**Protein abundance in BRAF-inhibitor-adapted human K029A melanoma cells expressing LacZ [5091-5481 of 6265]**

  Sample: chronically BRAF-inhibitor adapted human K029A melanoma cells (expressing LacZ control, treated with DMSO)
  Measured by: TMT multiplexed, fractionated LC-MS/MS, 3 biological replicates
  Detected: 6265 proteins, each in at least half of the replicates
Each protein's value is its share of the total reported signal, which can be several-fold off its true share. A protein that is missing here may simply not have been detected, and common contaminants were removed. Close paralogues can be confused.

  CHCHD5 [29 ppm]
  RAB36 [29 ppm]
  FECH [29 ppm]
  SREBF1 [29 ppm]
  RAD54B [28 ppm]
  FZD2 [28 ppm]
  INPP1 [28 ppm]
  SELENOF [28 ppm]
  RRP7A [28 ppm]
  POLA2 [28 ppm]
  EPHB3 [28 ppm]
  PAXX [28 ppm]
  CCNC [28 ppm]
  COA3 [28 ppm]
  FUS [28 ppm]
  PGS1 [28 ppm]
  GPT2 [28 ppm]
  PIN1 [28 ppm]
  SCNM1 [28 ppm]
  SMTN [28 ppm]
  CENPI [28 ppm]
  PPOX [28 ppm]
  RAB23 [28 ppm]
  PDK3 [28 ppm]
  OSER1 [28 ppm]
  RPL22 [28 ppm]
  CMTR1 [28 ppm]
  CORO2A [28 ppm]
  FBN1 [28 ppm]
  NMT2 [28 ppm]
  MTMR2 [28 ppm]
  CTHRC1 [28 ppm]
  SLC38A10 [28 ppm]
  KCTD9 [28 ppm]
  PSMB6 [28 ppm]
  NCK2 [28 ppm]
  USP6NL [27 ppm]
  KANSL3 [27 ppm]
  ASCC2 [27 ppm]
  TPPP3 [27 ppm]
  GLB1 [27 ppm]
  ALDH1L2 [27 ppm]
  PALM2-AKAP2 [27 ppm]
  PLD3 [27 ppm]
  ATN1 [27 ppm]
  SLC16A3 [27 ppm]
  GLRX5 [27 ppm]
  TIAM1 [27 ppm]
  NCKAP5L [27 ppm]
  ENTPD4 [27 ppm]
  TAF1C [27 ppm]
  NRM [27 ppm]
  ZDHHC20 [27 ppm]
  NBEAL2 [27 ppm]
  CDK7 [27 ppm]
  GBA2 [27 ppm]
  MINDY4 [27 ppm]
  FASTKD2 [27 ppm]
  RPS10P5 [27 ppm]
  RNF130 [27 ppm]
  TCIRG1 [27 ppm]
  COP1 [27 ppm]
  FANCM [27 ppm]
  MIEN1 [27 ppm]
  CLK2 [27 ppm]
  ELP4 [27 ppm]
  CGGBP1 [27 ppm]
  SEMA4C [27 ppm]
  TOLLIP [27 ppm]
  EXOSC5 [27 ppm]
  PTRH1 [27 ppm]
  MAGEA12 [27 ppm]
  TBC1D10A [27 ppm]
  MECR [27 ppm]
  SP4 [27 ppm]
  DYNC2LI1 [27 ppm]
  TSPAN6 [27 ppm]
  CKB [27 ppm]
  RAPGEF2 [27 ppm]
  AP5S1 [27 ppm]
  CHURC1-FNTB [27 ppm]
  AP1S1 [27 ppm]
  ACP6 [26 ppm]
  MFN1 [26 ppm]
  IGSF8 [26 ppm]
  RBM7 [26 ppm]
  TENM2 [26 ppm]
  SMIM7 [26 ppm]
  COG6 [26 ppm]
  FBXL19 [26 ppm]
  ABT1 [26 ppm]
  ANTKMT [26 ppm]
  ATPAF2 [26 ppm]
  NAA20 [26 ppm]
  TRMT10A [26 ppm]
  UBE2R2 [26 ppm]
  NT5DC3 [26 ppm]
  ELAVL2 [26 ppm]
  CYLD [26 ppm]
  MRPL17 [26 ppm]
  HLA-DRA [26 ppm]
  NDUFS8 [26 ppm]
  TEDC1 [26 ppm]
  NUPL2 [26 ppm]
  TMOD1 [26 ppm]
  RIOK1 [26 ppm]
  RHOA [26 ppm]
  TRAPPC9 [26 ppm]
  FMNL1 [26 ppm]
  SLC26A6 [26 ppm]
  MAU2 [26 ppm]
  UCK1 [26 ppm]
  ALKBH1 [26 ppm]
  APBB2 [26 ppm]
  UBXN8 [26 ppm]
  WNT5A [26 ppm]
  WDR45B [26 ppm]
  STX12 [26 ppm]
  MED4 [26 ppm]
  TCF25 [26 ppm]
  TRMT112 [26 ppm]
  SGO2 [26 ppm]
  CTSB [26 ppm]
  SYTL2 [26 ppm]
  RCCD1 [26 ppm]
  STARD9 [25 ppm]
  FZD1 [25 ppm]
  HMG20A [25 ppm]
  SLC25A44 [25 ppm]
  HAGH [25 ppm]
  UBP1 [25 ppm]
  SLC2A14 [25 ppm]
  MTMR10 [25 ppm]
  APOBEC3G [25 ppm]
  MRPS21 [25 ppm]
  USP33 [25 ppm]
  PSMD9 [25 ppm]
  SEC14L4 [25 ppm]
  MASTL [25 ppm]
  MTCL1 [25 ppm]
  STRN3 [25 ppm]
  SPICE1 [25 ppm]
  TMEM11 [25 ppm]
  EFNB2 [25 ppm]
  TIMM13 [25 ppm]
  ALKBH3 [25 ppm]
  ADD2 [25 ppm]
  UNC93B1 [25 ppm]
  SYTL4 [25 ppm]
  RBPMS [25 ppm]
  ZNF574 [25 ppm]
  MARCHF5 [25 ppm]
  STX2 [25 ppm]
  TNFAIP2 [25 ppm]
  PHC3 [25 ppm]
  LIAS [25 ppm]
  ARFGAP3 [25 ppm]
  PGGT1B [25 ppm]
  SNX14 [25 ppm]
  PIK3CA [25 ppm]
  DVL2 [25 ppm]
  VPS18 [25 ppm]
  COX7A2 [25 ppm]
  DOHH [25 ppm]
  PRKD2 [25 ppm]
  PSMB5 [25 ppm]
  RPS26 [25 ppm]
  TMEM87A [25 ppm]
  IL7R [25 ppm]
  IGLL5 [25 ppm]
  ABI2 [25 ppm]
  SCAF1 [25 ppm]
  ZFP36L1 [25 ppm]
  ZFYVE26 [24 ppm]
  ABRAXAS1 [24 ppm]
  SCRN3 [24 ppm]
  GMPR2 [24 ppm]
  RNASEK-C17orf49 [24 ppm]
  PTDSS1 [24 ppm]
  SIRT6 [24 ppm]
  FARP1 [24 ppm]
  MFF [24 ppm]
  MTG2 [24 ppm]
  PRMT9 [24 ppm]
  MAML1 [24 ppm]
  EPHA7 [24 ppm]
  IQSEC1 [24 ppm]
  ATP6V1G1 [24 ppm]
  GLMN [24 ppm]
  RRAGA [24 ppm]
  ABCB1 [24 ppm]
  TANC2 [24 ppm]
  VMA12 [24 ppm]
  H6PD [24 ppm]
  GTSF1 [24 ppm]
  SPHK2 [24 ppm]
  CPEB2 [24 ppm]
  DCTN5 [24 ppm]
  CARD19 [24 ppm]
  UCK2 [24 ppm]
  TUSC2 [24 ppm]
  DNTTIP1 [24 ppm]
  DNAAF2 [24 ppm]
  PEX5 [24 ppm]
  TMEM161A [24 ppm]
  TBC1D23 [24 ppm]
  AP5B1 [24 ppm]
  TSEN15 [24 ppm]
  ATP6AP1 [24 ppm]
  LYPLAL1 [24 ppm]
  ARL15 [24 ppm]
  PXK [23 ppm]
  PIEZO1 [23 ppm]
  ETV6 [23 ppm]
  PIBF1 [23 ppm]
  C15orf39 [23 ppm]
  PSMG4 [23 ppm]
  RPA3 [23 ppm]
  CPNE8 [23 ppm]
  IFT52 [23 ppm]
  ZNF451 [23 ppm]
  CIR1 [23 ppm]
  RUFY2 [23 ppm]
  ULBP3 [23 ppm]
  MAZ [23 ppm]
  GNB1 [23 ppm]
  TUBE1 [23 ppm]
  NUDT15 [23 ppm]
  DMAP1 [23 ppm]
  BORCS7-ASMT [23 ppm]
  RALGPS2 [23 ppm]
  FBXL12 [23 ppm]
  AMZ2 [23 ppm]
  SMARCAL1 [23 ppm]
  GPR107 [23 ppm]
  GJB1 [23 ppm]
  PDE6D [23 ppm]
  GIGYF1 [23 ppm]
  LAMB2 [23 ppm]
  SF3B6 [23 ppm]
  CNOT4 [23 ppm]
  PLEKHG5 [23 ppm]
  MB21D2 [23 ppm]
  AP3B2 [23 ppm]
  MTNAP1 [23 ppm]
  TMEM106B [23 ppm]
  CBR4 [23 ppm]
  CISD3 [23 ppm]
  SLC12A6 [23 ppm]
  TMEM120B [23 ppm]
  TSPAN3 [23 ppm]
  MED25 [23 ppm]
  ACSS1 [23 ppm]
  RNF10 [23 ppm]
  E4F1 [23 ppm]
  CD59 [23 ppm]
  ANKRD13C [23 ppm]
  ECSIT [23 ppm]
  SUFU [23 ppm]
  HYPK [23 ppm]
  URGCP [23 ppm]
  SLX4 [23 ppm]
  MLLT3 [23 ppm]
  KDM2A [23 ppm]
  CNOT2 [22 ppm]
  DENND1A [22 ppm]
  ECT2 [22 ppm]
  PPCDC [22 ppm]
  PCGF2 [22 ppm]
  CBLB [22 ppm]
  DES [22 ppm]
  STK11IP [22 ppm]
  RBM15B [22 ppm]
  ARID4A [22 ppm]
  TRABD [22 ppm]
  SNX13 [22 ppm]
  TONSL [22 ppm]
  PLD2 [22 ppm]
  RPS27L [22 ppm]
  TRIM11 [22 ppm]
  ERGIC2 [22 ppm]
  FIRRM [22 ppm]
  EBF3 [22 ppm]
  PHAF1 [22 ppm]
  STX1A [22 ppm]
  NTAN1 [22 ppm]
  RING1 [22 ppm]
  DYNC2I2 [22 ppm]
  CYTH1 [22 ppm]
  USP42 [22 ppm]
  TBC1D5 [22 ppm]
  APOBEC3C [22 ppm]
  XPA [22 ppm]
  SMCR8 [22 ppm]
  RANBP9 [22 ppm]
  RAF1 [22 ppm]
  NEO1 [22 ppm]
  CCDC59 [22 ppm]
  MED10 [22 ppm]
  C8orf76 [22 ppm]
  TIMM8A [22 ppm]
  FKBP7 [22 ppm]
  RBM5 [22 ppm]
  TRIM62 [22 ppm]
  CLCN7 [22 ppm]
  CLK4 [22 ppm]
  NDUFC2 [22 ppm]
  HSPBAP1 [22 ppm]
  JAGN1 [22 ppm]
  PTPRK [22 ppm]
  COPE [22 ppm]
  PRKAR1B [22 ppm]
  RAB20 [21 ppm]
  S100A10 [21 ppm]
  STAP2 [21 ppm]
  DOCK9 [21 ppm]
  MLXIP [21 ppm]
  UCKL1 [21 ppm]
  CDCA7L [21 ppm]
  GPAA1 [21 ppm]
  CBL [21 ppm]
  WARS2 [21 ppm]
  MRPS16 [21 ppm]
  CLASRP [21 ppm]
  PCCA [21 ppm]
  ADISSP [21 ppm]
  KLHL11 [21 ppm]
  DNAJC12 [21 ppm]
  CD276 [21 ppm]
  CIAO2A [21 ppm]
  PARP16 [21 ppm]
  WDR91 [21 ppm]
  C2orf42 [21 ppm]
  SH3BGRL3 [21 ppm]
  TMEM167A [21 ppm]
  MED22 [21 ppm]
  LYPD3 [21 ppm]
  VGLL4 [21 ppm]
  CDK17 [21 ppm]
  GDE1 [21 ppm]
  KHNYN [21 ppm]
  NLE1 [21 ppm]
  TMEM132A [21 ppm]
  SNAP29 [21 ppm]
  RPL15 [21 ppm]
  RETREG3 [21 ppm]
  UEVLD [21 ppm]
  MARCHF6 [21 ppm]
  STAT5A [21 ppm]
  GPRC5A [21 ppm]
  PCDHB16 [21 ppm]
  FASTKD3 [21 ppm]
  NUMBL [21 ppm]
  SLC6A6 [21 ppm]
  MAP4K3 [21 ppm]
  AKR1B15 [21 ppm]
  CD47 [21 ppm]
  AGPAT3 [21 ppm]
  LRRC8E [21 ppm]
  MTMR9 [21 ppm]
  SPOP [20 ppm]
  CMC2 [20 ppm]
  ATG2A [20 ppm]
  INTS15 [20 ppm]
  H1-0 [20 ppm]
  RMND1 [20 ppm]
  ABCD1 [20 ppm]
  SUCO [20 ppm]
  NOL3 [20 ppm]
  RBM23 [20 ppm]
  EMC10 [20 ppm]
  ALDH16A1 [20 ppm]
  SNX6 [20 ppm]
  GYPC [20 ppm]
  CLEC16A [20 ppm]
  TUFT1 [20 ppm]
  FNIP1 [20 ppm]
  BTF3L4 [20 ppm]
  BAP1 [20 ppm]
  SPRYD4 [20 ppm]
  ACTR3B [20 ppm]
  PPP2R5E [20 ppm]
  DUSP6 [20 ppm]
  GTPBP3 [20 ppm]
  ERBB2 [20 ppm]
  TXNDC15 [20 ppm]
  SLC46A1 [20 ppm]
  CDC25C [20 ppm]
  TREX1 [20 ppm]
  MAP3K11 [20 ppm]
  NDUFB7 [20 ppm]